## alpha-Cat (Catenin alpha) in Drosophila melanogaster

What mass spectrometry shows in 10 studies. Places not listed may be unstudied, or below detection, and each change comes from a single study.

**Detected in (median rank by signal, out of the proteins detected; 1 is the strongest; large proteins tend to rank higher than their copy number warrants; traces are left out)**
head: no. 630 of 4600 (4 studies, 340 to 1400)
prepupa: no. 2200 of 6900 (1 study)
midgut: no. 1600 of 2400 (1 study)
whole body: no. 2600 of 4900 (2 studies, 2000 to 3100)
testis: no. 2900 of 5700 (1 study)
larva: no. 2800 of 5100 (2 studies, 2100 to 3500)

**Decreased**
P. entomophila infection (16 h) vs uninfected [dissected guts of adult female Drosophila melanogaster]: 1.7x (n=5)